NCU01793 (RNA binding domain-containing protein), Neurospora crassa

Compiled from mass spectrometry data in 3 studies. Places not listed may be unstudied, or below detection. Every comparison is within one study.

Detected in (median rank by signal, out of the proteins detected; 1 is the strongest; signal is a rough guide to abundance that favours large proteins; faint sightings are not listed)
cultured cells: #600 of 3200 (2 studies, 480 to 720)
mycelium: #680 of 3600 (1 study)
conidia: #810 of 3600 (1 study)